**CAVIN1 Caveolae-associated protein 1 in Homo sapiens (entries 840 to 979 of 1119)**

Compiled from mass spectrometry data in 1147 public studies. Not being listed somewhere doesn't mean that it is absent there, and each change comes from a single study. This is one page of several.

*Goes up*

* 3D spheroids of primary human hepatocytes; serum-free substitute vs fetal bovine serum at seeding, 2 weeks culture: 1.8× (n=4)
* 3D spheroids of primary human hepatocytes; serum-free substitute vs fetal bovine serum at seeding, 3 weeks culture: 1.6× (n=4)
* human HT-1080 cells; NCGC-6782 (1 µM, 24 h) vs DMSO: 1.6× (n=4)
* human hTERT RPE-1 retinal pigment epithelial cells; ionizing radiation-induced senescence vs proliferating cells: 2.4× (n=4)
* human iPSC-derived cardiomyocytes; day 60 vs day 5 of maturation, wild type: 140× (n=3)
* human iPSC-derived cardiomyocytes; day 60 vs day 5 of maturation, cTnC D65A mutant: 12× (n=3)
* human iPSC-derived endothelial cells vs human induced pluripotent stem cells; iPSC-derived endothelial cells (day 21) vs undifferentiated iPSCs: 80× (n=3)
* human induced pluripotent stem cells differentiated into keratinocytes in culture; day 17 of differentiation vs day 0: 5× (n=5)
* human induced pluripotent stem cells differentiated into keratinocytes in culture; passage 0 vs day 17 of differentiation: 1.9× (n=5)
* human K029A melanoma cells; chronic BRAF-inhibitor resistant vs parental, both DMSO-treated: 5.3× (n=3)
* formalin-fixed paraffin-embedded kidney transplant biopsies from patients; polyomavirus BK nephropathy vs stable graft function control: 7× (n=5, technical repeats)
* RIPA-soluble protein fraction of human liver tissue; severe alcohol-related hepatitis vs healthy liver: 1.7× (n=11)
* human MDA-MB-231 breast cancer cells; palbociclib (7 days) vs DMSO, in serum-containing medium: 1.4× (n=2)
* human MDA-MB-231 breast cancer cells; palbociclib (7 days) vs DMSO, serum-free medium for the last 24 h: 1.3× (n=3)
* serum-free culture medium of human MDA-MB-231 breast cancer cells; palbociclib (7 days) vs DMSO: 2.2× (n=3)
* human MDA-MB-231 triple-negative breast cancer cells; radioresistant vs parental (radiosensitive): 1.6× (n=3)
* human MEG-01 megakaryoblastic cells; wild-type FLI1 overexpression vs empty vector: 1.7× (n=4)
* human MO3.13 oligodendroglial cell line; PMA vs untreated: quantified only in PMA (n=3)
* human OVCAR3 ovarian cancer cells; wheldone (1 µM, 24 h) vs DMSO: 1.6× (n=3)
* formalin-fixed paraffin-embedded pancreas tissue from people; pancreatic ductal adenocarcinoma vs normal: 2.6× (n=9)
* human POE Ewing sarcoma cells with doxycycline-inducible EWSR1-FLI1 shRNA; doxycycline-induced EWSR1-FLI1 knockdown vs untreated: 1.8× (n=3)
* human RD-ES Ewing sarcoma cells with doxycycline-inducible EWSR1-FLI1 shRNA; doxycycline-induced EWSR1-FLI1 knockdown vs untreated: 1.9× (n=3)
* human ReNcell neural stem cells differentiated into neurons; day 3 vs day 0 of neuronal induction, 2D culture: 1.5× (n=2)
* human ReNcell neural stem cells differentiated into neurons; day 8 vs day 0 of neuronal induction, 3D culture: 1.3× (n=2)
* human induced pluripotent stem cell-derived retinal pigment epithelium monolayers; 12 h after enzymatic dissociation vs undissociated monolayer: 1.5× (n=3)
* human induced pluripotent stem cell-derived retinal pigment epithelium monolayers; 48 h after enzymatic dissociation vs undissociated monolayer: 2.3× (n=3)
* human RKO colon carcinoma cells; vemurafenib-resistant vs vemurafenib-sensitive parental cells: 2.9× (n=7)
* human RPE1 cells arrested in G1 with palbociclib; palbociclib 6 days vs 2 days: 1.4× (n=3)
* human SK-HEP-1 hepatocellular carcinoma cells; 3D culture vs 2D culture: 1.7× (n=4)
* human SNU475 hepatocarcinoma cells; PRDX6 knockout vs wild type: 1.7× (n=4)
* human SW1222 colorectal cancer cells; hypoxia vs normoxia, both at pH 7.4: 2× (n=3)
* human SW1222 colorectal cancer cells; hypoxia vs normoxia, both at pH 6.4: 2.3× (n=3)
* human SW1222 colorectal cancer cells; acidic pH 6.4 vs pH 7.4, both in hypoxia: 2.5× (n=3)
* human SW620 colorectal cancer cells; oxaliplatin vs untreated, both with OGT knockdown: 5.6× (n=3)
* PMA-differentiated human THP-1 macrophages; MVA infection (12 h) vs mock-infected (12 h): 4.2× (n=2)
* human WI-38 fibroblast cells; aging vs control: 2.2×

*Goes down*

* human 22Rv1 prostate cancer cells vs human RWPE-1 benign prostate epithelial cells; 22Rv1 prostate cancer cells vs benign RWPE-1 cells, both in MEM: 20× (n=3)
* human A673 Ewing sarcoma cells with doxycycline-inducible EWSR1-FLI1 shRNA; doxycycline-induced EWSR1-FLI1 knockdown vs untreated: 1.7× (n=3)
* adrenal gland tissue from children; adrenocortical tumour vs normal adrenal tissue: 3.5× (n=32)
* ascending colon biopsies from pediatric patients; Crohn's disease affected area vs control: 1.9× (n=32)
* ascending colon biopsies from pediatric patients; ulcerative colitis affected area vs control: 2.1× (n=30)
* surgically resected breast tissue from patients with triple-negative breast cancer; triple-negative breast tumor vs matched adjacent non-tumor tissue: 7.1× (n=9)
* brain microvessels isolated from post-mortem human cortex; development group (neonates and infants) vs children and adults: 2.7× (n=10)
* extracellular vesicles isolated from the interstitium of human colon tissue; colon tumour vs non-tumour mucosa: 2.8× (n=10)
* formalin-fixed paraffin-embedded tissue from colorectal cancer patients; primary colorectal cancer tumour vs normal colon tissue: 3.2× (n=16)
* colon tissue of patients with metastatic colorectal cancer; primary colorectal carcinoma vs normal adjacent mucosa: 4× (n=4)
* colon tissue from colorectal cancer patients; colorectal cancer tumor vs adjacent normal tissue: 2.2× (n=45)
* differentiated epithelial cells of human colon organoids grown in vitro vs stem cells of human colon organoids grown in vitro; differentiated cells vs stem cells: 2× (n=3)
* colorectal adenocarcinoma tissue of colorectal cancer patients vs colonic mucosa of colorectal cancer patients; colorectal adenocarcinoma vs matched benign colonic mucosa: 2.8× (n=15)
* 10-week cortical organoids differentiated from human induced pluripotent stem cells vs human induced pluripotent stem cells (UCLiOO017-A-1 line); cortical organoids (IDMA medium) vs undifferentiated iPSCs: quantified only in iPSC (n=3)
* cultured human cells (FamC set); Torin plus CK2 inhibitor vs Torin alone: 1.3× (n=4)
* cultured human cells (FamB set); Torin plus CK2 inhibitor vs Torin alone: 1.7× (n=4)
* cultured human cells (FamB set); Torin plus ATR inhibitor vs Torin alone: 1.4× (n=4)
* cultured human cells; FBL knockdown vs scrambled control, 96 h: 1.4× (n=3)
* FACS-sorted erythroid cells from in vitro differentiation of human CD34+ hematopoietic stem and progenitor cells; late basophilic stage vs proerythroblast/early basophilic stage: 1.8× (n=4)
* human Flp-In T-REx HEK293 cells inducibly expressing V5-FLAG-tagged GCase or empty vector; E326K GCase overexpression vs empty vector: 1.6× (n=2)
* human Flp-In T-REx HEK293 cells inducibly expressing V5-FLAG-tagged GCase or empty vector; L444P GCase overexpression vs empty vector: 2× (n=2)
* human HEK293 cells; BI03058451 (1 µM, 24 h) vs DMSO: 1.9× (n=3)
* human HEK293 cells; cycloheximide (100 µg/ml, 24 h) vs DMSO: 2.3× (n=3)
* human HEK293 cells; CC-885 (1 µM, 24 h) vs DMSO: 2× (n=3)
* human HEK cells with inducible His-tagged SPG7; doxycycline-induced SPG7 E409Q vs uninduced (DMSO): 2.6× (n=5)
* human Hep3B hepatoma cells with endogenous PNPLA3 (HiBiT-tagged); PNPLA3-I148M vs wild-type PNPLA3: 1.6× (n=8)
* human Hep3B hepatoma cells with endogenous PNPLA3 (HiBiT-tagged); PNPLA3-I148M vs wild-type PNPLA3, both treated with oleic acid for 16 h: 1.3× (n=8)
* culture medium of differentiated human HepaRG cells; 10 µM tebufenpyrad vs DMSO solvent control, 24 h: 1.8× (n=3)
* human HepG2 hepatoma cells; diclofenac plus interleukin-6 vs interleukin-6 alone: 2.9× (n=3)
* human HepG2 hepatoma cells; diclofenac vs DMSO vehicle: 2.7× (n=3)
* human HFF-1 foreskin fibroblasts; HCMV infection (72 h) vs mock, in wild-type cells: 1.5× (n=4)
* human HFF-1 foreskin fibroblasts; HCMV infection (72 h) vs mock, in ZAP knockout cells: 1.5× (n=4)
* human HT-1080 fibrosarcoma cells; miR-940 overexpression vs control pre-miR transfection: 1.8× (n=4)
* human HT-29 colorectal adenocarcinoma cells; CAVIN1 knockdown vs non-targeting control siRNA: 2.4× (n=6)
* induced hepatocytes differentiated from human iPSCs in culture vs human induced pluripotent stem cells; induced hepatocytes vs iPSCs, both control: 1.7× (n=5)
* H9 human embryonic stem cells differentiating into induced neurons by NGN2 induction; day 2 vs day 0 of neuronal differentiation: 2.2× (n=2)
* H9 human embryonic stem cells differentiating into induced neurons by NGN2 induction; day 4 vs day 0 of neuronal differentiation: 9× (n=2)
* H9 human embryonic stem cells differentiating into induced neurons by NGN2 induction; day 6 vs day 0 of neuronal differentiation: 22× (n=2)
* H9 human embryonic stem cells differentiating into induced neurons by NGN2 induction; day 8 vs day 0 of neuronal differentiation: 28× (n=2)
* human induced pluripotent stem cells 201B7 vs human dermal fibroblasts HDF1388 in culture; iPSC 201B7 vs parental dermal fibroblasts: 110× (n=3)
* infrarenal abdominal aorta tissue from human adults; aneurysm tissue without thrombus vs control aorta: 2.5× (n=5)
* human Ff-I01 iPSCs differentiated into hepatocyte-like cells in 2D culture; day 7 of differentiation vs day 0 iPSCs: 2.5× (n=3)
* human Ff-I01 iPSCs differentiated into hepatocyte-like cells in 2D culture; day 9 of differentiation vs day 0 iPSCs: 4.7× (n=3)
* human Ff-I01 iPSCs differentiated into hepatocyte-like cells in 2D culture; day 11 of differentiation vs day 0 iPSCs: 7× (n=3)
* human Ff-I01 iPSCs differentiated into hepatocyte-like cells in 2D culture; day 13 of differentiation vs day 0 iPSCs: 8.1× (n=3)
* human Ff-I01 iPSCs differentiated into hepatocyte-like cells in 2D culture; day 17 of differentiation vs day 0 iPSCs: 2.4× (n=2)
* human jejunal enteroids derived from adult stem cells; basal-out suspension culture vs Matrigel culture, both in differentiation medium for 6 days: 6.8× (n=4)
* human JMSU1 bladder cancer cells; erdafitinib-resistant vs parental: 2.2× (n=3)
* human imatinib-resistant ImR K562 cells transduced with shRNA; LIN28A shRNA knockdown vs scrambled shRNA: 1.3× (n=3)
* adjacent non-tumour kidney tissue from patients with chromophobe renal cell carcinoma; chromophobe renal cell carcinoma tumour vs adjacent healthy kidney tissue: 2.5× (n=10)
* urea-insoluble fraction of human lenses; middle-aged (48-64 years) vs young (18-22 years) transparent lenses: quantified only in young transparent (n=4)
* liver tissue of patients with metastatic colorectal cancer vs colon tissue of patients with metastatic colorectal cancer; liver metastasis vs normal adjacent colon mucosa: 9.1× (n=4)
* surgically resected lung tissue from lung adenocarcinoma patients; lung adenocarcinoma vs matched adjacent normal lung: 7.5× (n=22)
* lung tissue of non-small cell lung cancer patients; lung tumor vs normal tumor-adjacent tissue: 6.1× (n=25)
* early-stage non-small cell lung cancer tumours; large cell carcinoma vs adenocarcinoma: 1.4× (n=22)
* human MRC-5 lung fibroblast cells; baicalein vs control, both stimulated with TGF-β1: 1.7× (n=3)
* primary human myotubes differentiated in culture from skeletal muscle myoblasts in serum-free medium; IGF1 supplementation vs none, day 3 of differentiation: 1.6× (n=4)
* primary human myotubes differentiated in culture from skeletal muscle myoblasts in serum-free medium; IGF1 supplementation vs none, day 7 of differentiation: 1.6× (n=4)
* primary human myotubes differentiated in culture from skeletal muscle myoblasts in serum-free medium; IGF1 supplementation vs none, day 8 of differentiation: 1.8× (n=4)
* primary human myotubes differentiated in culture from skeletal muscle myoblasts in serum-free medium; IGF1 supplementation vs none, day 9 of differentiation: 1.6× (n=4); this study has 2 more such comparisons
* human OE33 oesophageal adenocarcinoma cells; radioresistant OE33R vs parental radiosensitive OE33P: 2.4× (n=4)
* formalin-fixed paraffin-embedded pancreas tissue from people; pancreatoblastoma vs normal: 1.9× (n=9)
* human PC3 prostate cancer cells vs human RWPE-1 benign prostate epithelial cells; PC3 prostate cancer cells vs benign RWPE-1 cells, both in MEM: 39× (n=3)
* prostate tissue from men after radical prostatectomy; prostate cancer (all five grades pooled) vs benign prostatic hyperplasia: 2.4× (n=5)
* skin biopsies of human volunteers and psoriasis patients; lesional vs normally looking skin of psoriasis patients: 2.2× (n=5)
* full-thickness skin biopsies from leg wounds of healthy older adults; 2 days after wounding vs 1 day after wounding: 1.5× (n=14)
* full-thickness skin biopsies from leg wounds of healthy older adults; 7 days after wounding vs 1 day after wounding: 2× (n=14)
* human SK-MEL-2 melanoma cells; CDS2 knockout vs control sgRNA: 1.6× (n=4)
* sonicate fluid from arthroplasty components removed at revision surgery from people; periprosthetic joint infection vs non-infectious arthroplasty failure: 4.9× (n=24)
* rheumatoid arthritis synovial fibroblasts (RAFLS) from human synovium; miR-4693-5p mimic transfection vs negative control miRNA transfection: 2.4× (n=3)
* human naive pluripotent stem cells differentiated in 2D culture toward trophectoderm; 2% DMSO vs N2B27 medium without DMSO: 1.6×
* human U-2 OS osteosarcoma cells; CPSF6 knockdown vs non-silencing control, both at 37 °C: 1.7× (n=4)
* human U-2 OS osteosarcoma cells; CPSF6 knockdown vs non-silencing control, both at 32 °C: 1.8× (n=4)
* human U-2 OS osteosarcoma cells; CPSF6 knockdown vs non-silencing control, both at 39 °C: 1.8× (n=4)
* human UM-Chor1 chordoma cells expressing Cas9; TBXT-inhibiting DARPin D4 vs control DARPin E3_5, both with non-targeting sgRNA: 1.6× (n=3)
* human UM-Chor1 chordoma cells expressing Cas9; TBXT-inhibiting DARPin D4 vs control DARPin E3_5, both with IGFBP3 knockout: 1.6× (n=3)
* uterine fibroid tissue from women undergoing surgery vs uterine myometrium tissue from women undergoing surgery for uterine fibroids; fibroid vs myometrium: 1.4× (n=39)
* tissue-engineered human veins; reconditioning with whole blood vs decellularized: 1.4× (n=15)

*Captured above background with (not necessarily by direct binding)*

* streptavidin pull-downs from human 16HBE bronchial epithelial cells; CAR-BirA BioID vs control construct: 140× (n=4)
* anti-GFP pull-downs from human A431 cells expressing GFP; Cavin3-GFP pull-down vs GFP alone: 16× (n=3)
* avidin pull-downs of the soluble fraction from human A549 cells; ILS-1 probe with UV crosslinking vs DMSO: 3.9× (n=6)
* anti-HA pull-downs from human A549 cells expressing HA-tagged viral proteins; HA-SARS-CoV-2 N pull-down vs control pull-down: 20× (n=4)
* anti-HA pull-downs from human A549 cells expressing HA-tagged viral proteins; HA-SARS-CoV ORF9b pull-down vs control pull-down: 2.2× (n=4)
* anti-His pull-downs from human A549 lung carcinoma cells transfected with GFP-His-tagged constructs; NCAP-GFP-His pull-down vs GFP-His alone, both after 100 µM arsenite for 1 h: 2× (n=3)
* anti-His pull-downs from human A549 lung carcinoma cells transfected with GFP-His-tagged constructs; NCAP-GFP-His pull-down vs GFP-His alone, both untreated: 2.5× (n=3)
* streptavidin pull-downs of biotinylated proteins from CD9-knockout human A549 lung epithelial cells; CD9-TurboID vs cytosolic TurboID, 30 min biotin: 14× (n=3)
* streptavidin pull-downs of biotinylated proteins from CD9-knockout human A549 lung epithelial cells; CD9-TurboID vs cytosolic TurboID, 60 min biotin: 12× (n=3)
* streptavidin pull-downs of biotinylated proteins from CD9-knockout human A549 lung epithelial cells; CD9-TurboID vs cytosolic TurboID, 240 min biotin: 11× (n=3)
* anti-FLAG pull-downs from human AC16 cardiomyocytes; FLAG-PLIN5 pull-down vs FLAG-β-Gal pull-down: 3.5× (n=3)
* anti-FLAG pull-downs from human AC16 cardiomyocytes; FLAG-PLIN5(Δ461-463) pull-down vs FLAG-β-Gal pull-down: 6× (n=3)
* neutravidin pull-downs of biotinylated proteins from human adipocytes differentiated in culture from adipose-derived progenitor cells; PLIN1-APEX2 labeling vs negative control without H2O2, both with forskolin: quantified only in PLIN1 Fsk (n=3)
* streptavidin bead pull-downs from lysates of differentiated human KM571 muscle cells; LNA phosphorothioate SSO pull-down vs beads alone: 8.9× (n=3)
* streptavidin bead pull-downs from lysates of differentiated human KM571 muscle cells; 2'MOE phosphorothioate SSO pull-down vs beads alone: 4.7× (n=3)
* streptavidin bead pull-downs from lysates of differentiated human KM571 muscle cells; tcDNA phosphorothioate SSO pull-down vs beads alone: 11× (n=3)
* streptavidin bead pull-downs from lysates of differentiated human KM571 muscle cells; tcDNA TSB-C1 pull-down vs beads alone: 5.4× (n=3)
* streptavidin bead pull-downs from lysates of differentiated human KM571 muscle cells; tcDNA TSB-T3 pull-down vs beads alone: 7.7× (n=3)
* anti-HA pull-downs from human glioblastoma cells; CD47 pull-down vs control vector: 2.5× (n=3)
* immunoprecipitates from DSP-crosslinked human HCT116 cells; anti-Protrudin immunoprecipitation vs no-antibody control: quantified only in Protrudin IP (n=3)
* anti-DDX5 immunoprecipitates from human HCT116 cells; DDX5 IP vs IgG IP, mock-infected: quantified only in Mock DDX5 (n=2)
* anti-DDX5 immunoprecipitates from human HCT116 cells; DDX5 IP vs IgG IP, SINV-infected: quantified only in SINV DDX5 (n=3)
* anti-FLAG pull-downs from human HEK293 cells stably expressing FLAG-HA-EPOP vs anti-FLAG pull-downs from human HEK293 cells stably expressing FLAG-HA-GFP; EPOP C-terminal mutant pull-down vs GFP alone: 5× (n=4)
* anti-ADAR1 pull-downs from human Flp-In T-REx 293 cells vs anti-IgG pull-downs from human Flp-In T-REx 293 cells; anti-ADAR1 IP vs IgG IP: quantified only in ADAR1 IP (n=6)
* pull-downs of SFB-tagged proteins from human HEK293T cells; SFB-FAM134B pull-down vs SFB-empty pull-down, both with non-targeting siRNA: 2.3× (n=3)
* anti-FLAG pull-downs from human HKE3 colon cancer cells; FLAG-BAD pull-down vs empty vector pull-down: 3.6× (n=6)